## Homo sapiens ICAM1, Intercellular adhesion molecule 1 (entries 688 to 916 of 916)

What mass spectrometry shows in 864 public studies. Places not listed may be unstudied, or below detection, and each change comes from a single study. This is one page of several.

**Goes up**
- cultured human cells; STM METTL3 inhibitor vs DMSO: 2× (n=4)
- laser-capture microdissected dentate gyrus of human hippocampus; semantic dementia vs non-demented controls: 1.6× (n=15)
- extracellular matrix purified from cultured human dermal fibroblasts with inducible shRNA, treated with sorbitol; doxycycline-induced anti-PRSS35 shRNA vs anti-PRSS35 shRNA without doxycycline (DMSO): 3.1× (n=3)
- normal human dermal fibroblasts cultured in vitro; conversion into adipocyte-like cells vs non-converted fibroblasts: 2.4× (n=6)
- serum-free conditioned medium (secretome) of human DLD1 colorectal cancer cells; TXNIP knockout vs non-targeting control: 1.6× (n=3)
- subcellular fractions of human fibroblast cells; Sendai virus infection vs uninfected: 1.9× (n=3)
- human fibroblast cells; Sendai virus (8 h) vs uninfected: 1.9× (n=2)
- frontal cortex tissue homogenates from human donors; Alzheimer's disease (Braak 4-6) vs non-demented controls (Braak 0-3): 2.4× (n=30)
- frontal cortex tissue homogenates from human donors; cerebral amyloid angiopathy vs non-demented controls (Braak 0-3): 3.6× (n=5)
- synaptosomes from postmortem human frontal cortex; C9ORF72 frontotemporal dementia vs control: 2.7× (n=10)
- human gingival fibroblasts cultured in vitro; HSV-1 infection 36 h vs 0 h: 6.6× (n=3)
- human gingival fibroblasts cultured in vitro; HSV-1 infection 48 h vs 0 h: 6.9× (n=3)
- human gingival fibroblasts cultured in vitro; HSV-1 infection 72 h vs 0 h: 6.3× (n=3)
- human HCC827 lung adenocarcinoma cells; gefitinib-resistant HCC827/GR vs parental HCC827: 2.9× (n=3)
- differentiated human HepaRG hepatocyte-like cells; middle-dose deoxynivalenol vs DMSO vehicle: quantified only in DON middle (n=4)
- human HFF-1 foreskin fibroblasts; HCMV infection (48 h) vs mock, in wild-type cells: 2.4× (n=4)
- human HFF-1 foreskin fibroblasts; HCMV infection (72 h) vs mock, in wild-type cells: 2× (n=4)
- human HFF-1 foreskin fibroblasts; HCMV infection (48 h) vs mock, in ZAP knockout cells: 2.5× (n=4)
- human HFF-1 foreskin fibroblasts; HCMV infection (72 h) vs mock, in ZAP knockout cells: 1.9× (n=4)
- human HFFF-TERT telomerase-immortalised foreskin fibroblasts; MVA infection with cytosine arabinoside (18 h) vs mock-infected: 1.4× (n=2)
- immortalized human gingival keratinocyte HGEK-16 cells; HK83 Δhcp vs wild-type HK83, both with A. actinomycetemcomitans JP2: 4× (n=6)
- immortalized human gingival keratinocyte HGEK-16 cells; HK83 Δtle5 Δglh vs wild-type HK83, both with A. actinomycetemcomitans JP2: 3.2× (n=6)
- human HL-60 clone 15 cells; sodium butyrate (0.5 mM, 5 days) vs undifferentiated: 2.1× (n=4)
- human HL-60 clone 15 cells; sodium butyrate plus IL-5 (5 days) vs undifferentiated: 2.4× (n=4)
- human Hs578T breast cancer cells; CD44 siRNA knockdown vs control: 1.7× (n=3)
- human Huh7 hepatoma cells; 10 mM FAC vs untreated: 1.6× (n=4)
- human Huh7 hepatoma cells; 10 mM FAC with copper vs untreated: 1.7× (n=4)
- human Huh7.5 hepatoma cells transduced with lentivirus; Zika virus infection vs mock, in empty-vector control cells: 3.3× (n=4)
- human Huh7.5 hepatoma cells transduced with lentivirus; dengue virus 2 infection vs mock, in empty-vector control cells: 4.1× (n=5)
- ileal biopsies from patients with Crohn's disease; ulcer edge vs paired non-involved tissue: 1.5× (n=8)
- proliferative early-passage human IMR90 lung fibroblasts; serum starvation (0.01% FBS, 1 day) vs complete medium: 2.1× (n=3)
- induced hepatocytes differentiated from human iPSCs in culture vs human induced pluripotent stem cells; induced hepatocytes vs iPSCs, both control: 8.4× (n=5)
- infrarenal abdominal aorta tissue from human adults; aneurysm tissue without thrombus vs control aorta: 6.9× (n=5)
- preterm infant-derived intestinal epithelial organoid monolayers; LPS and flagellin (3 h) vs untreated: 4.2× (n=30)
- intestinal biopsies (ileum or colon) from newly diagnosed, treatment-naive patients and healthy controls; Crohn's disease vs healthy control: 1.7× (n=67)
- small extracellular vesicles from the supernatant of human iPSC-derived astrocytes; TNFα and IL-1β stimulation (14 days) vs unstimulated: 16× (n=5)
- decellularized extracellular matrix deposited by iPSC-derived cardiac fibroblasts; pro-fibrotic conditions (no bFGF, higher seeding density) vs control (bFGF): 2.5× (n=3)
- human induced pluripotent stem cells differentiated into keratinocytes in culture; day 17 of differentiation vs day 0: 3.4× (n=5)
- macrophages differentiated from human induced pluripotent stem cells; IFNγ plus LPS (48 h) vs untreated: 7.2× (n=3)
- macrophages differentiated from human induced pluripotent stem cells; IFNγ plus LPS vs IL-4 (48 h): 5.9× (n=3)
- human iPSC-derived macrophages (KOLF2 line) differentiated in culture; LPS (6 h) vs unstimulated: 1.7× (n=3)
- human Ff-I01 iPSCs differentiated into hepatocyte-like cells in 2D culture; day 4 of differentiation vs day 0 iPSCs: 3.8× (n=2)
- human Ff-I01 iPSCs differentiated into hepatocyte-like cells in 2D culture; day 7 of differentiation vs day 0 iPSCs: 2.6× (n=3)
- human Ff-I01 iPSCs differentiated into hepatocyte-like cells in 2D culture; day 9 of differentiation vs day 0 iPSCs: 1.5× (n=3)
- human Ff-I01 iPSCs differentiated into hepatocyte-like cells in 2D culture; day 17 of differentiation vs day 0 iPSCs: 9.3× (n=2)
- human Ff-I01 iPSCs differentiated into hepatocyte-like cells in 2D culture; day 21 of differentiation vs day 0 iPSCs: 13× (n=3)
- human JeKo-1 mantle cell lymphoma cells with CRISPR activation; CTL019 CAR-T cells (3 days) vs no CAR-T cells, non-targeting control: 3.2× (n=3)
- human K029A melanoma cells; pitavastatin (24 h) vs DMSO, in BRAF-inhibitor resistant cells: 1.6× (n=3)
- lysosomes isolated by Lyso-IP from human K562 CRISPRi cells (total lysosomal extract); MYLIP knockdown vs non-targeting control: 1.4× (n=3)
- formalin-fixed paraffin-embedded kidney transplant biopsies from patients; polyomavirus BK nephropathy vs stable graft function control: 5.5× (n=5, technical repeats)
- formalin-fixed paraffin-embedded liver tissue from patients with hepatocellular carcinoma; lymphocyte-rich hepatocellular carcinoma vs adjacent normal tissue: 1.9× (n=13)
- immune cell-depleted cell pellets (tumor, hepatocyte and stromal cells) from liver tissue of patients with hepatocellular carcinoma; hepatocellular carcinoma tumor vs adjacent non-tumorous liver: 3.9× (n=29)
- RIPA-soluble protein fraction of human liver tissue; severe alcohol-related hepatitis vs healthy liver: 3.6× (n=11)
- RIPA-soluble protein fraction of human liver tissue; alcohol-related cirrhosis vs healthy liver: 1.8× (n=11)
- RIPA-soluble protein fraction of human liver tissue; severe alcohol-related hepatitis vs alcohol-related cirrhosis: 2× (n=12)
- cultured human lung microvascular endothelial cells; TNF (24 h) vs untreated: 13× (n=3)
- laser-microdissected cells from FFPE lymph node tissue of a patient with composite lymphoma; classical Hodgkin lymphoma cells vs small lymphocytic lymphoma cells: 3.2× (n=4, technical repeats)
- monocyte-derived myeloid cells from healthy human blood donors vs monocytes from healthy human blood donors; M1 macrophages vs monocytes: 33× (n=3)
- monocyte-derived myeloid cells from healthy human blood donors vs monocytes from healthy human blood donors; M2 macrophages vs monocytes: 12× (n=3)
- IL-2 expanded human MAIT cells isolated from blood and cultured; stimulation (anti-CD3/CD28, IL-12, IL-18, 18 h) vs IL-2 only: 2.9× (n=4)
- human MCF10A cells; TGF-β1 (10 days) vs untreated: 2.3× (n=2)
- human MCF7 breast cancer cells; co-culture with MDA-MB-231 cells (24 h, Transwell) vs culture alone: 1.3× (n=3)
- human MCF7 breast cancer cells; long-term estrogen-deprived (LTED) vs parental, both serum-starved and unstimulated: 4.8× (n=3)
- human MCF7 breast cancer cells; long-term estrogen-deprived (LTED) cells in their own estrogen-free medium vs parental cells in normal medium: 5.3× (n=3)
- human MCF7 breast cancer cells; long-term estrogen deprivation vs parental regular medium: 6.1× (n=3)
- human MDA-MB-231 breast cancer cells; palbociclib (7 days) vs DMSO, in serum-containing medium: 7.8× (n=2)
- human MDA-MB-231 breast cancer cells; palbociclib (7 days) vs DMSO, serum-free medium for the last 24 h: 5.8× (n=3)
- serum-free culture medium of human MDA-MB-231 breast cancer cells; palbociclib (7 days) vs DMSO: 2.8× (n=3)
- human MDA-MB-231 breast cancer cells vs human MCF-10A breast epithelial cells; MDA-MB-231 triple-negative breast cancer cells vs non-tumorigenic MCF-10A cells: 23× (n=9)
- human MDA-MB-435 cells; CPYPP (10 µM, 24 h) vs untreated: 1.7× (n=2)
- human MDA-MB-468 breast cancer cells; CD44 siRNA knockdown vs control: 1.4× (n=3)
- human MEG-01 megakaryoblastic cells; wild-type FLI1 overexpression vs empty vector: 1.6× (n=4)
- CD14+ monocytes purified from human peripheral blood and cultured 4 h in RPMI with 5% FCS; LPS (100 ng/ml, 4 h) vs unstimulated: 2.2× (n=5)
- human monocyte-derived dendritic cells differentiated in culture from blood monocytes; LPS (4 h) vs untreated: 2.2× (n=5)
- in vitro polarized macrophages derived from blood monocytes of healthy donors; M1 polarization (LPS + IFN-gamma) vs M2 polarization (IL-4 + IL-13): 2.4× (n=3)
- primary human myotubes differentiated in culture from skeletal muscle myoblasts in serum-free medium; IGF1 supplementation vs none, day 9 of differentiation: 1.9× (n=4)
- human NCI-H1944 lung adenocarcinoma cells; IFN-γ (24 h) vs no IFN-γ, both with negative control siRNA: 1.9× (n=3)
- human NCI-H1944 lung adenocarcinoma cells; IFN-γ (48 h) vs no IFN-γ, both with negative control siRNA: 2× (n=3)
- human NCI-H1944 lung adenocarcinoma cells; IFN-γ (24 h) vs no IFN-γ, both with PTP4A1 siRNA: 1.8× (n=3)
- human NCI-H1944 lung adenocarcinoma cells; IFN-γ (48 h) vs no IFN-γ, both with PTP4A1 siRNA: 2.1× (n=3)
- human OE33 oesophageal adenocarcinoma cells; radioresistant OE33R vs parental radiosensitive OE33P: 2.6× (n=4)
- human epithelial ovarian cancer cells; re-adherent cells vs spheroids: 1.6× (n=3)
- human OVCAR3 ovarian cancer cells; wheldone (1 µM, 24 h) vs DMSO: 2.3× (n=3)
- human PANC-1 pancreatic cancer cells; PRLX-93936 (500 nM, 10 h) vs DMSO: 1.6× (n=3)
- human PaTu-8902 pancreatic cancer cells; 5 uM brequinar (24 h) vs DMSO: 1.3× (n=3)
- human PaTu-8902 pancreatic cancer cells; 500 nM brequinar (7 days) vs DMSO: 3.5× (n=3)
- human PaTu-8902 pancreatic cancer cells; 5 uM brequinar (7 days) vs DMSO: 5.5× (n=3)
- human PaTu-8988T pancreatic cancer cells; 5 uM brequinar (24 h) vs DMSO: 1.6× (n=3)
- human PC-3 prostate cancer cells; long-term zinc treatment vs untreated: 4.1× (n=3)
- human PC3 prostate cancer cells vs human RWPE-1 benign prostate epithelial cells; PC3 prostate cancer cells vs benign RWPE-1 cells, both in MEM: 6.1× (n=3)
- human PC3 cells; compound T (48 h) vs DMSO: 1.7× (n=3)
- human ReNcell neural stem cells differentiated into neurons; day 8 vs day 0 of neuronal induction, 2D culture: 2.3× (n=2)
- human ReNcell neural stem cells differentiated into neurons; day 18 vs day 0 of neuronal induction, 2D culture: 3× (n=2)
- human RPE1 cells arrested in G1 with palbociclib; palbociclib 6 days vs 2 days: 3.8× (n=3)
- human RPE1 cells arrested in G1 with palbociclib; palbociclib alone (enlarged) vs palbociclib plus Torin1 for 6 days: 2.9× (n=3)
- human RPE1 cells arrested in G1 with palbociclib; enlarged cells vs contact-inhibited cells, both in palbociclib for 6 days: 1.4× (n=3)
- in vitro differentiated human SGBS adipocytes; 10 µM TBBPA vs DMSO (8 days): 3.1× (n=4)
- human SH-SY5Y neuroblastoma cells; differentiated vs undifferentiated, wild type: quantified only in Diff WT (n=3)
- human SH-SY5Y neuroblastoma cells; FT671 vs DMSO, undifferentiated: quantified only in Undiff FT671 (n=3)
- human SH-SY5Y neuroblastoma cells infected with Trypanosoma cruzi; ST8Sia2 siRNA silencing vs transfection reagent alone, both infected with T. cruzi: 2.2× (n=3)
- human SH-SY5Y neuroblastoma cells; differentiation for 10 days vs undifferentiated, wild type: 28× (n=3)
- full-thickness skin biopsies from leg wounds of healthy older adults; 2 days after wounding vs 1 day after wounding: 1.4× (n=14)
- human SK-MEL-2 melanoma cells; CDS2 knockout vs control sgRNA: 1.5× (n=4)
- human SNU-C5 colorectal cancer cells; IFNγ priming vs no priming, both infected with EPEC-0 for 2 h: 4.2× (n=2)
- human SNU-C5 colorectal cancer cells; IFNγ priming vs no priming, both infected with EPEC-1 for 2 h: 4× (n=2)
- laser-microdissected substantia nigra of human post-mortem brain; elderly vs young: 4× (n=7)
- human SW1222 colorectal cancer cells; acidic pH 6.4 vs pH 7.4, both in hypoxia: 1.6× (n=3)
- in vitro stimulated primary human T cells; chronic vs acute stimulation at day 6: 3.7× (n=3)
- in vitro stimulated primary human T cells; chronic vs acute stimulation at day 8: 5.1× (n=3)
- human T24 bladder cancer cells; 300 nM violacein (24 h) vs DMSO vehicle: 5.6× (n=5)
- laser-microdissected grey matter of temporal cortex from human post-mortem brain; semantic dementia vs non-demented controls: 4.8× (n=22)
- post-mortem middle temporal lobe grey matter from human donors; early-onset Alzheimer's disease vs age-matched cognitively unimpaired younger controls: 4.6× (n=11)
- post-mortem middle temporal lobe grey matter from human donors; late-onset Alzheimer's disease vs age-matched cognitively unimpaired older controls: 2.7× (n=31)
- undifferentiated human THP-1 monocytic cells; 20 nm ammonium gold nanoparticles (15 µg/mL, 24 h) vs untreated: 2.8× (n=3)
- PMA-differentiated human THP-1 cells expressing dCas9-KRAB (CRISPRi); LPS (100 ng/ml, 8 h) vs unstimulated: 2.2× (n=6)
- serum-free conditioned medium from PMA-differentiated human THP-1 macrophages; M1 polarisation (IFN-γ and LPS) vs unpolarised M0: 5.6× (n=3)
- PMA-differentiated human THP-1 macrophages; LPS + IFNγ (48 h) vs PBS control: 23× (n=4)
- PMA-differentiated human THP-1 macrophages vs human THP-1 cells; PMA-differentiated M0 macrophages vs undifferentiated THP-1 monocytes: 17× (n=3)
- PMA-differentiated human THP-1 macrophages; M1-like polarization (IFN-gamma + LPS) vs M0 macrophages: 2.5× (n=3)
- trophoblast organoids derived from human trophoblast stem cells; BAP1 overexpression vs control: 2.9× (n=3)
- human U1 promonocytic cells latently infected with HIV-1; prostratin vs untreated: 3.5× (n=3)
- human U1 promonocytic cells latently infected with HIV-1; DON vs untreated: 1.4× (n=3)
- human U1 promonocytic cells latently infected with HIV-1; DON plus prostratin vs untreated: 2.1× (n=3)
- extracellular vesicles from human U266 multiple myeloma cells vs extracellular vesicles from human MM.1s multiple myeloma cells; U266 EVs vs MM.1s EVs: 17× (n=3)
- human U937 cells; TNF (7 h) vs untreated: 2.7× (n=4)
- human U937 promonocytic cells; DON vs untreated: 1.3× (n=3)
- human U937 promonocytic cells; DON plus prostratin vs untreated: 1.5× (n=3)
- tissue-engineered human veins; reconditioning with whole blood vs decellularized: 4.9× (n=15)
- human WI-38 fibroblast cells; aging vs control: 5×

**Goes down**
- adrenal gland tissue from children; adrenocortical tumour vs normal adrenal tissue: 2.1× (n=32)
- human ASC/TERT1 adipose-derived mesenchymal stem cells carrying a control shRNA vector; osteogenic induction for 14 days vs growth medium (day 0), control shRNA cells: 1.6× (n=3)
- serum from infants in a mother-infant cohort; 12 months of age vs 3 months of age: 1.6× (n=22)
- human bone marrow-derived mesenchymal stromal cells expanded in culture; adipogenic differentiation (14 days) vs undifferentiated: quantified only in MSC (n=5)
- human C3A hepatocellular carcinoma cells; 3D culture vs 2D culture: 2× (n=3)
- human clear cell renal cell carcinoma (ccRCC) cell line cells; STBD1 siRNA knockdown vs control siRNA: 2.1× (n=3)
- human CHLA-25 Ewing sarcoma cells with doxycycline-inducible EWSR1-ERG shRNA; doxycycline-induced EWSR1-ERG knockdown vs untreated: 2.3× (n=3)
- human foreskin fibroblast line hFF; SBDS siRNA vs AllStars control siRNA, 4 days: 1.5× (n=3)
- human H1944 lung adenocarcinoma cells grown after hormone deprivation; hydrocortisone (2.75 µM, 48 h) vs vehicle: 1.7× (n=3)
- human HCT116 colorectal cancer cells; BRG1 knockout after 8 months vs early time point: 3.1× (n=2)
- human HFE145 gastric epithelial cells; IQGAP1 knockout vs parental: 4.6× (n=4)
- secretome (conditioned medium) of human Huh-7 cells; 5 uM alpha-amanitin (24 h) vs DMSO control: 1.4× (n=2)
- proliferative early-passage human IMR90 lung fibroblasts; Inflachromene (5 days) vs untreated: 5× (n=3)
- human iPSC-derived cells carrying doxycycline-inducible NGN2, cultured feeder-free; day 7 of neuronal induction vs undifferentiated iPSCs: quantified only in iPSC (n=3)
- human iPSC-derived cells carrying doxycycline-inducible NGN2, cultured feeder-free; day 14 of neuronal induction vs undifferentiated iPSCs: quantified only in iPSC (n=3)
- human induced pluripotent stem cells 201B7 vs human dermal fibroblasts HDF1388 in culture; iPSC 201B7 vs parental dermal fibroblasts: 8.1× (n=3)
- human induced pluripotent stem cells differentiated into keratinocytes in culture; passage 0 vs day 17 of differentiation: 5.8× (n=5)
- human Ff-I01 iPSCs differentiated into hepatocyte-like cells in 2D culture; day 11 of differentiation vs day 0 iPSCs: 1.3× (n=3)
- human JMSU1 bladder cancer cells; erdafitinib-resistant vs parental: 1.6× (n=3)
- human K029A melanoma cells; chronic BRAF-inhibitor resistant vs parental, both DMSO-treated: 1.7× (n=3)
- human K029A melanoma cells; pitavastatin plus GGPP vs pitavastatin alone, in BRAF-inhibitor resistant cells: 1.5× (n=3)
- human K562 chronic myeloid leukemia cells and their imatinib-resistant derivative ImR; imatinib-resistant ImR vs parental K562, both drug-free: 3.3× (n=4)
- human LNCaP prostate cancer cells vs human RWPE-1 benign prostate epithelial cells; LNCaP prostate cancer cells vs benign RWPE-1 cells, both in MEM: quantified only in RWPE-1 MEM (n=3)
- lung tissue biopsies from adult patients; idiopathic pulmonary fibrosis vs control: 1.7× (n=11)
- lung tissue of non-small cell lung cancer patients; lung tumor vs normal tumor-adjacent tissue: 2.5× (n=25)
- early-stage non-small cell lung cancer tumours; squamous cell carcinoma vs adenocarcinoma: 1.4× (n=32)
- early-stage non-small cell lung cancer tumours; large cell neuroendocrine carcinoma vs adenocarcinoma: 1.5× (n=10)
- primary non-small cell lung tumours from patients; squamous cell carcinoma vs adenocarcinoma: 2.2× (n=24)
- human macrophages cultured on type I collagen; M2a vs M1 polarization, both in 3D collagen gel: 6× (n=2)
- human MDA-MB-231 breast cancer cells; actinomycin D (18 h) vs untreated: 2.7× (n=5)
- human MDA-MB-231 breast cancer cells; CX-5461 (18 h) vs untreated: 2.1× (n=5)
- human MDA-MB-231 breast cancer cells; BMH-21 (18 h) vs untreated: 1.7× (n=5)
- human MDA-MB-231BR breast cancer cells; Plasmax vs DMEM culture medium: 5.1× (n=3)
- extracellular vesicles secreted by human MOLM-14 acute myeloid leukemia cells; 100 nM crenolanib vs DMSO control: 2.5× (n=3)
- extracellular vesicles secreted by human MOLM-14 acute myeloid leukemia cells; 10 nM crenolanib plus 50 nM HPI-1 vs DMSO control: 1.9× (n=3)
- surface proteins of human monocyte-derived macrophages differentiated in culture from CD14+ blood monocytes; interleukin-4 (M2a polarisation) vs M-CSF-only control: 3.3× (n=2)
- primary human monocyte-derived macrophages differentiated in vitro from blood CD14+ monocytes; M2a (M-CSF, then IL-4 and IL-13) vs M1 (GM-CSF, then LPS and IFN-γ): 4.5× (n=4)
- primary human monocyte-derived macrophages differentiated in vitro from blood CD14+ monocytes; M2c (M-CSF, then IL-10) vs M1 (GM-CSF, then LPS and IFN-γ): 6.3× (n=4)
- primary human myotubes differentiated in culture from skeletal muscle myoblasts in serum-free medium; day 10 vs day 1 of differentiation, without IGF1: 2.4× (n=4)
- human PANC-1 pancreatic cancer cells; RMC-7977 (24 h) vs DMSO: 1.8× (n=3)
- human PANC-1 pancreatic cancer cells; RMC-7977 (168 h) vs DMSO: 1.6× (n=3)
- human induced pluripotent stem cell-derived retinal pigment epithelium monolayers; 12 h after enzymatic dissociation vs undissociated monolayer: 1.5× (n=3)
- human induced pluripotent stem cell-derived retinal pigment epithelium monolayers; 48 h after enzymatic dissociation vs undissociated monolayer: 1.4× (n=3)
- human RWPE-1 benign prostate epithelial cells; KSFM vs MEM culture medium in RWPE-1 cells: 2.1× (n=3)
- human SUM159 breast cancer cells; MZ1-resistant vs parental: 2.5× (n=4)
- human SW620 colorectal adenocarcinoma cells vs human SW480 colorectal adenocarcinoma cells; SW620 vs SW480 cells: 1.7× (n=3)
- human T-5H-FC#1 myxoid liposarcoma model cells transduced with lentiviral shRNA, grown as adherent monolayer cultures; GPX1 shRNA knockdown vs non-targeting control shRNA: 1.7× (n=3)
- human naive pluripotent stem cells differentiated in 2D culture toward trophectoderm; 2% DMSO vs N2B27 medium without DMSO: 2×
- urine of adult people; CKD stage 5 vs healthy controls: 5× (n=6)
- urine of adult people; CKD stage 5 vs CKD stage 1: 4.8× (n=9)
- urine of people in living kidney transplantation; recipients 4 weeks after transplantation vs donors before transplantation: 2.2× (n=23)

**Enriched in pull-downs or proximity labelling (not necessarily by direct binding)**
- streptavidin pull-downs of surface proximity-biotinylated proteins from human BLM melanoma cells; anti-PD-L1 proximity biotinylation pull-down vs IgG1 isotype control: 5.3× (n=3)
- streptavidin pull-downs from human cells expressing MyrPalm-BirA* vs streptavidin pull-downs from human cells expressing BirA*; MyrPalm-BirA* with biotin vs non-targeted BirA*: quantified only in MyrPalm plus biotin (n=3)
- streptavidin pull-downs from sucrose-gradient fractions of human cells expressing MyrPalm-BirA*; biotin vs no biotin in MyrPalm-BirA* cells: quantified only in MyrPalm plus biotin (n=3)
- streptavidin pull-downs from sucrose-gradient fractions of human cells expressing MyrPalm-BirA* vs streptavidin pull-downs from sucrose-gradient fractions of human cells expressing BirA*; MyrPalm-BirA* with biotin vs non-targeted BirA*: quantified only in MyrPalm plus biotin (n=2)
- streptavidin pull-downs of cell-surface proximity-labelled human MEL562 melanoma cells; TLR7 probe vs IgG control: 25× (n=3)
- anti-galectin-9 immunoprecipitates from human monocyte-derived dendritic cells vs anti-IgG isotype control immunoprecipitates from human monocyte-derived dendritic cells; galectin-9 IP vs isotype IgG IP: 6.9× (n=3)
- streptavidin pull-downs of newly synthesized extracellular matrix proteins from human NCI-H358 lung carcinoma cell tumoroids; Ac4GalNAz-labelled pull-down vs vehicle (DMSO) pull-down: 18× (n=4)
- anti-V5 pull-downs from human OVCAR5 ovarian cancer cells; V5-CT45 pull-down vs V5 alone: 2.3× (n=3)
- streptavidin-type (NeutrAvidin) enrichment of probe-labelled proteins from human SJSA-1 cells; OB-b3 probe vs parent compound OB-b alone: quantified only in probe (n=4)
- streptavidin pull-downs from human U87MG glioma cells; surface-biotinylated capture vs control capture, hypoxia: quantified only in Surface hypoxia (n=3)

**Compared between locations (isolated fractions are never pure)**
- Homo sapiens blood plasma; extracellular vesicles vs neat plasma: 3.7× lower (n=2, technical repeats)
- archival FFPE triple-negative breast cancer tissue, laser-microdissected cellular neighborhoods; immune-enriched vs tumor-enriched cellular neighborhood: 2.6× higher (n=4)
- Homo sapiens cardiac progenitor cells extracellular vesicles; P1 subpopulation vs unfractionated bulk sEVs: 1.9× higher (n=4)
- Homo sapiens cardiac progenitor cells extracellular vesicles; P2 subpopulation vs unfractionated bulk sEVs: 1.6× higher (n=4)
- small extracellular vesicles from human cardiac progenitor cell cultures, SEC-separated; P3 vs P2 subpopulation: 2.9× lower (n=4)
- Homo sapiens CD4+ T cells; membrane/organelle fraction vs cytosol, resting cells: 2.6× higher (n=3)
- cortical brain tissue of healthy adult humans; isolated cerebral vessels vs bulk cortical tissue: 12× higher (n=4)
- Homo sapiens; fibroblastic focus vs adjacent alveoli: 2.9× lower (n=6)
- laser-capture microdissected formalin-fixed lung tissue from humans; fibroblastic foci vs IPF alveoli: 5.5× lower (n=12)
- Homo sapiens; fibroblasts vs iPSCs: 7.7× higher (n=3)
- Homo sapiens foreskin fibroblasts; nuclear vs cytoplasmic fraction, mock-infected: 4.2× higher (n=3)
- Homo sapiens HBMEC/ciB cells; plasma membrane vs crude membrane in HBMEC/ciB cells: 1.9× higher (n=3)
- Homo sapiens plasma membrane; HBMEC/ciB vs hCMEC/D3 plasma membrane: 1.5× higher (n=3)
- Homo sapiens hCMEC/D3 cells; plasma membrane vs crude membrane in hCMEC/D3 cells: 1.7× higher (n=3)
- Homo sapiens; immortalized HCMEC/D3 cells vs primary HBMVEC: 1.6× higher (n=3)
- Homo sapiens; HCT116 vs HCT15 cells, both with BSA vehicle: 19× lower (n=6)
- Homo sapiens; hepatic stellate cells vs hepatocytes: 5.9× higher (n=3)
- Homo sapiens; Huh-7 Lunet hepatoma cells vs HEK293 cells: quantified only in Huh-7 Lunet (n=4)
- extracellular vesicles from conditioned medium of human Jurkat cells; 30,000 g pellet vs 10,000 g pellet: 2.4× higher (n=3)
- extracellular vesicles from conditioned medium of human Jurkat cells; 100,000 g pellet vs 10,000 g pellet: 2.6× higher (n=3)
- Homo sapiens; KURAMOCHI vs CAOV3 cells: 15× lower (n=6)
- Homo sapiens; stroma vs tumor epithelium: 4× higher (n=15)
- Homo sapiens; RKO cells vs iPSCs: 3.1× higher (n=3)
- Homo sapiens cell surface; RS4;11 B-ALL cells vs EBV B lymphoblastoid cells: 10× lower (n=3)
- Homo sapiens; skull vs pelvis: 1.9× higher (n=15)
- Homo sapiens; fibroblast-like synoviocytes vs mesenchymal stromal cells: 3.8× higher (n=5)
- Homo sapiens trophectoderm stem cells; extracellular vesicles vs whole cell lysate: 15× higher (n=6)
- Homo sapiens; whole adipose tissue vs stromal vascular fraction: 1.7× lower (n=7)

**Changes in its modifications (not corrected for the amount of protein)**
- K524 ubiquitylation (GlyGly on lysine) (P05362): left atrial appendage tissue of patients undergoing cardiac valve surgery; atrial fibrillation vs sinus rhythm: 2.2× higher (n=3)
- T521 phosphorylation (P05362): human OVCAR5 ovarian cancer cells; cisplatin for 24 h vs untreated, V5-CT45 cells: 1.8× higher (n=4)
- T521 phosphorylation (P05362): human PANC-1 pancreatic carcinoma cells; vvDD-IL2 vaccinia virus infection vs mock: 1.8× lower (n=4)
- T530 phosphorylation (P05362): human MDA-MB-231 breast cancer cells; PPP1R9B knockout vs parental cells: 16× lower (n=3)
- T530 phosphorylation (P05362): human OVCAR5 ovarian cancer cells; cisplatin for 24 h vs untreated, V5 control cells: 2.1× lower (n=4)
- T530 phosphorylation (P05362): human OVCAR5 ovarian cancer cells; cisplatin for 24 h vs untreated, V5-CT45 cells: 1.7× lower (n=4)
- T530 phosphorylation (P05362): human skin-derived mast cells cultured from skin; SCF (8 min) vs untreated: 1.6× lower (n=3)
- T530 phosphorylation (P05362): human skin-derived mast cells cultured from skin; SCF (30 min) vs untreated: 2× lower (n=3)
- T530 phosphorylation (P05362): human skin-derived mast cells cultured from foreskin tissue; SCF (8 min) vs untreated: 1.6× lower (n=3)
- T530 phosphorylation (P05362): human skin-derived mast cells cultured from foreskin tissue; SCF (30 min) vs untreated: 2× lower (n=3)
- T530 phosphorylation (P05362): human SW-480 colorectal adenocarcinoma cells; LB-100 (4 µM, 12 h) vs untreated: 1.6× higher (n=4)